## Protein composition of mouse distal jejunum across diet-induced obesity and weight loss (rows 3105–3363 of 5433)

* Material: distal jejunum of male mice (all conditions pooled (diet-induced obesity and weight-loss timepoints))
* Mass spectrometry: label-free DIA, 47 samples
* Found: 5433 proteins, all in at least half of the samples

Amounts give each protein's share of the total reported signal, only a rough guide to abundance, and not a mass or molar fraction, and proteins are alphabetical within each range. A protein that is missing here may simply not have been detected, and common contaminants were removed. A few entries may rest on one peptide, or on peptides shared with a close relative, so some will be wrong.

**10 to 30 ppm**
* Aaas (Aladin)
* Abcf1 (ATP-binding cassette sub-family F member 1)
* Acbd3 (Golgi resident protein GCP60)
* Acot2 (Acyl-coenzyme A thioesterase 2, mitochondrial)
* Adck5 (Uncharacterized aarF domain-containing protein kinase 5)
* Adi1 (Acireductone dioxygenase)
* Ado (2-aminoethanethiol dioxygenase)
* Agap1 (Arf-GAP with GTPase, ANK repeat and PH domain-containing protein 1)
* Agpat3 (1-acyl-sn-glycerol-3-phosphate acyltransferase gamma)
* Agps (Alkyldihydroxyacetonephosphate synthase, peroxisomal)
* Ak3 (GTP:AMP phosphotransferase AK3, mitochondrial)
* Aktip (AKT-interacting protein)
* Alox12 (Polyunsaturated fatty acid lipoxygenase ALOX12)
* Antxr2 (Anthrax toxin receptor 2)
* Apaf1 (Apoptotic protease-activating factor 1)
* Apod (Apolipoprotein D)
* Apoo (MICOS complex subunit Mic26)
* Atl2 (Atlastin-2)
* Atp6v0a1 (V-type proton ATPase 116 kDa subunit a 1)
* Baz1b (Tyrosine-protein kinase BAZ1B)
* Btf3 (Transcription factor BTF3)
* C2cd5 (C2 domain-containing protein 5)
* Capn5 (Calpain-5)
* Casp2 (Caspase-2)
* Cav3 (Caveolin-3)
* Cblif (Cobalamin binding intrinsic factor)
* Ccdc90b (Coiled-coil domain-containing protein 90B, mitochondrial)
* Chil3 (Chitinase-like protein 3)
* Cisd1 (CDGSH iron-sulfur domain-containing protein 1)
* Cnpy4 (Protein canopy homolog 4)
* Cobl (Protein cordon-bleu)
* Commd1 (COMM domain-containing protein 1)
* Cops2 (COP9 signalosome complex subunit 2)
* Cops6 (COP9 signalosome complex subunit 6)
* Coq3 (Ubiquinone biosynthesis O-methyltransferase, mitochondrial)
* Coq8a (Atypical kinase COQ8A, mitochondrial)
* Cpm (Carboxypeptidase M)
* Cyp2c40 (Cytochrome P450 2C40)
* Dao (D-amino-acid oxidase)
* Dennd10 (DENN domain-containing protein 10)
* Diaph1 (Protein diaphanous homolog 1)
* Dip2a (Disco-interacting protein 2 homolog A)
* Dram2 (DNA damage-regulated autophagy modulator protein 2)
* Dtymk (Thymidylate kinase)
* Eci2 (Enoyl-CoA delta isomerase 2)
* Efnb2 (Ephrin-B2)
* Eif1ax (Eukaryotic translation initiation factor 1A, X-chromosomal)
* Eif2a (Eukaryotic translation initiation factor 2A)
* Eif3a (Eukaryotic translation initiation factor 3 subunit A)
* Eif3f (Eukaryotic translation initiation factor 3 subunit F)
* Eif4e (Eukaryotic translation initiation factor 4E)
* Eif5b (Eukaryotic translation initiation factor 5B)
* Elovl6 (Very long chain fatty acid elongase 6)
* Eogt (EGF domain-specific O-linked N-acetylglucosamine transferase)
* Epha1 (Ephrin type-A receptor 1)
* Erbb3 (Receptor tyrosine-protein kinase erbB-3)
* Erg28 (Ergosterol biosynthetic protein 28 homolog)
* Erlec1 (Endoplasmic reticulum lectin 1)
* F12 (Coagulation factor XII)
* Fat3 (Protocadherin Fat 3)
* Fbxw11 (F-box/WD repeat-containing protein 11)
* Fkbp8 (Peptidyl-prolyl cis-trans isomerase FKBP8)
* Fkbp9 (Peptidyl-prolyl cis-trans isomerase FKBP9)
* Fus (RNA-binding protein FUS)
* Gabarapl2 (Gamma-aminobutyric acid receptor-associated protein-like 2)
* Galk2 (N-acetylgalactosamine kinase)
* Gan (Gigaxonin)
* Gatm (Glycine amidinotransferase, mitochondrial)
* Gba2 (Non-lysosomal glucosylceramidase)
* Gcc2 (GRIP and coiled-coil domain-containing protein 2)
* Gltp (Glycolipid transfer protein)
* Gnl1 (Guanine nucleotide-binding protein-like 1)
* Gpat3 (Glycerol-3-phosphate acyltransferase 3)
* Hacd2 (Very-long-chain (3R)-3-hydroxyacyl-CoA dehydratase 2)
* Hcls1 (Hematopoietic lineage cell-specific protein)
* Hdac6 (Protein deacetylase HDAC6)
* Hddc2 (5'-deoxynucleotidase HDDC2)
* Herc4 (Probable E3 ubiquitin-protein ligase HERC4)
* Hltf (Helicase-like transcription factor)
* Hnf4a (Hepatocyte nuclear factor 4-alpha)
* Hsd11b2 (11-beta-hydroxysteroid dehydrogenase type 2)
* Ifitm1 (Interferon-induced transmembrane protein 1)
* Ikbip (Inhibitor of nuclear factor kappa-B kinase-interacting protein)
* Il10rb (Interleukin-10 receptor subunit beta)
* Inmt (Indolethylamine N-methyltransferase)
* Irgm1 (Immunity-related GTPase family M protein 1)
* Kdr (Vascular endothelial growth factor receptor 2)
* Kif21a (Kinesin-like protein KIF21A)
* Klc4 (Kinesin light chain 4)
* Klkb1 (Plasma kallikrein)
* Kpna1 (Importin subunit alpha-5)
* Lactb (Serine beta-lactamase-like protein LACTB, mitochondrial)
* Lama3 (Laminin subunit alpha-3)
* Ldlr (Low-density lipoprotein receptor)
* Lman2l (VIP36-like protein)
* Loxl1 (Lysyl oxidase homolog 1)
* Lpgat1 (Acyl-CoA:lysophosphatidylglycerol acyltransferase 1)
* Lrpap1 (Alpha-2-macroglobulin receptor-associated protein)
* Lrrc57 (Leucine-rich repeat-containing protein 57)
* Luzp1 (Leucine zipper protein 1)
* Lyn (Tyrosine-protein kinase Lyn)
* Macrod1 (ADP-ribose glycohydrolase MACROD1)
* Manea (Glycoprotein endo-alpha-1,2-mannosidase)
* Map2k3 (Dual specificity mitogen-activated protein kinase kinase 3)
* Mars2 (Methionine--tRNA ligase, mitochondrial)
* Mcur1 (Mitochondrial calcium uniporter regulator 1)
* Mink1 (Misshapen-like kinase 1)
* Mpzl2 (Myelin protein zero-like protein 2)
* Mrpl1 (Large ribosomal subunit protein uL1m)
* Mrpl15 (Large ribosomal subunit protein uL15m)
* Mrpl18 (Large ribosomal subunit protein uL18m)
* Mrpl20 (Large ribosomal subunit protein bL20m)
* Mrpl3 (Large ribosomal subunit protein uL3m)
* Mrs2 (Magnesium transporter MRS2 homolog, mitochondrial)
* Ms4a10 (Membrane-spanning 4-domains subfamily A member 10)
* Msi2 (RNA-binding protein Musashi homolog 2)
* Msr1 (Macrophage scavenger receptor types I and II)
* Mtdh (Protein LYRIC)
* Mtfp1 (Mitochondrial fission process protein 1)
* Mthfd1 (C-1-tetrahydrofolate synthase, cytoplasmic)
* Mtres1 (Mitochondrial transcription rescue factor 1)
* Mup2 (Major urinary protein 2)
* Mvb12a (Multivesicular body subunit 12A)
* Mycbp2 (E3 ubiquitin-protein ligase MYCBP2)
* Myo1b (Unconventional myosin-Ib)
* Myo5a (Unconventional myosin-Va)
* Napepld (N-acyl-phosphatidylethanolamine-hydrolyzing phospholipase D)
* Ncaph (Condensin complex subunit 2)
* Ncf1 (Neutrophil cytosol factor 1)
* Ndufa8 (NADH dehydrogenase [ubiquinone] 1 alpha subcomplex subunit 8)
* Nectin1 (Nectin-1)
* Nedd1 (Protein NEDD1)
* Ngly1 (Peptide-N(4)-(N-acetyl-beta-glucosaminyl)asparagine amidase)
* Nlrc4 (NLR family CARD domain-containing protein 4)
* Nrm (Nurim)
* Nudcd1 (NudC domain-containing protein 1)
* Nudt12 (NAD-capped RNA hydrolase NUDT12)
* Nudt14 (Uridine diphosphate glucose pyrophosphatase NUDT14)
* Numb (Protein numb homolog)
* Nxt2 (NTF2-related export protein 2)
* Ogfod3 (2-oxoglutarate and iron-dependent oxygenase domain-containing protein 3)
* Ogt (UDP-N-acetylglucosamine--peptide N-acetylglucosaminyltransferase 110 kDa subunit)
* Opa3 (Optic atrophy 3 protein homolog)
* P01662 (Ig kappa chain V-III region ABPC 22/PC 9245)
* Pak1 (Serine/threonine-protein kinase PAK 1)
* Pam (Peptidyl-glycine alpha-amidating monooxygenase)
* Parl (Presenilin-associated rhomboid-like protein, mitochondrial)
* Pcid2 (PCI domain-containing protein 2)
* Pck2 (Phosphoenolpyruvate carboxykinase [GTP], mitochondrial)
* Pcyt1a (Choline-phosphate cytidylyltransferase A)
* Pdcl3 (Phosducin-like protein 3)
* Pex16 (Peroxisomal membrane protein PEX16)
* Pggt1b (Geranylgeranyl transferase type-1 subunit beta)
* Pigb (GPI alpha-1,2-mannosyltransferase 3)
* Pigs (GPI-anchor transamidase component PIGS)
* Pip4k2a (Phosphatidylinositol 5-phosphate 4-kinase type-2 alpha)
* Pip4p1 (Type 1 phosphatidylinositol 4,5-bisphosphate 4-phosphatase)
* Pir (Pirin)
* Pisd (Phosphatidylserine decarboxylase proenzyme, mitochondrial)
* Plcg2 (1-phosphatidylinositol 4,5-bisphosphate phosphodiesterase gamma-2)
* Plet1 (Placenta-expressed transcript 1 protein)
* Plscr4 (Phospholipid scramblase 4)
* Polb (DNA polymerase beta)
* Polr2b (DNA-directed RNA polymerase II subunit RPB2)
* Ppcdc (Phosphopantothenoylcysteine decarboxylase)
* Ppp1r10 (Serine/threonine-protein phosphatase 1 regulatory subunit 10)
* Ppp2r5a (Serine/threonine-protein phosphatase 2A 56 kDa regulatory subunit alpha isoform)
* Ppp4r3a (Serine/threonine-protein phosphatase 4 regulatory subunit 3A)
* Prkaa1 (5'-AMP-activated protein kinase catalytic subunit alpha-1)
* Psat1 (Phosphoserine aminotransferase)
* Psme4 (Proteasome activator complex subunit 4)
* Pspc1 (Paraspeckle component 1)
* Pstpip2 (Proline-serine-threonine phosphatase-interacting protein 2)
* Ptpn1 (Tyrosine-protein phosphatase non-receptor type 1)
* Ptpn2 (Tyrosine-protein phosphatase non-receptor type 2)
* Ptpn9 (Tyrosine-protein phosphatase non-receptor type 9)
* Pus7l (Pseudouridylate synthase PUS7L)
* Q5EBG8 (Uncharacterized protein C1orf50 homolog)
* Rab35 (Ras-related protein Rab-35)
* Rab3d (Ras-related protein Rab-3D)
* Rabgap1 (Rab GTPase-activating protein 1)
* Rabl6 (Rab-like protein 6)
* Ranbp1 (Ran-specific GTPase-activating protein)
* Rars2 (Probable arginine--tRNA ligase, mitochondrial)
* Rbm24/Rbm38 (RNA-binding protein 24)
* Rdh14 (Retinol dehydrogenase 14)
* Rep15 (Rab15 effector protein)
* Rhbg (Ammonium transporter Rh type B)
* Rhog (Rho-related GTP-binding protein RhoG)
* Rigi (Antiviral innate immune response receptor RIG-I)
* Rock2 (Rho-associated protein kinase 2)
* Rsl24d1 (Probable ribosome biogenesis protein RLP24)
* Rtcb (RNA-splicing ligase RtcB homolog)
* Ruvbl1 (RuvB-like 1)
* Sae1 (SUMO-activating enzyme subunit 1)
* Safb (Scaffold attachment factor B1)
* Sbno1 (Protein strawberry notch homolog 1)
* Sbspon (Somatomedin-B and thrombospondin type-1 domain-containing protein)
* Scgb1a1 (Uteroglobin)
* Selenof (Selenoprotein F)
* Selenoi (Ethanolaminephosphotransferase 1)
* Selenow (Selenoprotein W)
* Sema6a (Semaphorin-6A)
* Sf3b6 (Splicing factor 3B subunit 6)
* Shb (SH2 domain-containing adapter protein B)
* Sipa1l3 (Signal-induced proliferation-associated 1-like protein 3)
* Slc12a6 (Solute carrier family 12 member 6)
* Slc30a6 (Zinc transporter 6)
* Slc51a (Organic solute transporter subunit alpha)
* Slc5a11 (Sodium/myo-inositol cotransporter 2)
* Slc9a1 (Sodium/hydrogen exchanger 1)
* Smc4 (Structural maintenance of chromosomes protein 4)
* Smyd5 (Protein-lysine N-trimethyltransferase SMYD5)
* Snx6 (Sorting nexin-6)
* Sphk2 (Sphingosine kinase 2)
* Spon1 (Spondin-1)
* Srsf10 (Serine/arginine-rich splicing factor 10)
* Stambpl1 (AMSH-like protease)
* Stard10 (START domain-containing protein 10)
* Stk25 (Serine/threonine-protein kinase 25)
* Stn1 (CST complex subunit STN1)
* Strbp (Spermatid perinuclear RNA-binding protein)
* Stxbp1 (Syntaxin-binding protein 1)
* Stxbp2 (Syntaxin-binding protein 2)
* Styk1 (Tyrosine-protein kinase STYK1)
* Supt4h1a/Supt4h1b (Transcription elongation factor SPT4-A)
* Tcaf2 (TRPM8 channel-associated factor 2)
* Ten1 (CST complex subunit TEN1)
* Timm17b (Mitochondrial import inner membrane translocase subunit Tim17-B)
* Timm44 (Mitochondrial import inner membrane translocase subunit TIM44)
* Timm8a2/Timm8a1 (Putative mitochondrial import inner membrane translocase subunit Tim8 A-B)
* Tm4sf20 (Transmembrane 4 L6 family member 20)
* Tmcc3 (Transmembrane and coiled-coil domain protein 3)
* Tmem11 (Transmembrane protein 11, mitochondrial)
* Tmem236 (Transmembrane protein 236)
* Tmem245 (Transmembrane protein 245)
* Tmpo (Lamina-associated polypeptide 2, isoforms alpha/zeta)
* Tnpo3 (Transportin-3)
* Tom1l2 (TOM1-like protein 2)
* Tpmt (Thiopurine S-methyltransferase)
* Tram2 (Translocating chain-associated membrane protein 2)
* Trappc12 (Trafficking protein particle complex subunit 12)
* Trip12 (E3 ubiquitin-protein ligase TRIP12)
* Txnip (Thioredoxin-interacting protein)
* Ube2o ((E3-independent) E2 ubiquitin-conjugating enzyme UBE2O)
* Ubl4a (Ubiquitin-like protein 4A)
* Ublcp1 (Ubiquitin-like domain-containing CTD phosphatase 1)
* Unc93b1 (Protein unc-93 homolog B1)
* Ung (Uracil-DNA glycosylase)
* Vbp1 (Prefoldin subunit 3)
* Vps13c (Intermembrane lipid transfer protein VPS13C)
* Vps36 (Vacuolar protein-sorting-associated protein 36)
* Wdr26 (WD repeat-containing protein 26)
* Wdr44 (WD repeat-containing protein 44)
* Wdr83 (WD repeat domain-containing protein 83)
* Wdsub1 (WD repeat, SAM and U-box domain-containing protein 1)
* Wfs1 (Wolframin)
* Wls (Protein wntless homolog)
* Zfpm1 (Zinc finger protein ZFPM1)